# 5564627 Thioredoxin domain-containing protein, Aedes aegypti

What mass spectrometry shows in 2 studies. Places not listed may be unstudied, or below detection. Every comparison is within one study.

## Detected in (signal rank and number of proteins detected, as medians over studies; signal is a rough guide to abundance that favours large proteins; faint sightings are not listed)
embryo (Aedes aegypti with Wolbachia pipientis) — no. 400 of 1000 (1 study)
Aag-2 cells — no. 900 of 1400 (1 study)
Aag-2 cells (Aedes aegypti with Chikungunya virus) — no. 870 of 1300 (1 study)
testis (Aedes aegypti with Wolbachia pipientis) — no. 1200 of 2400 (1 study)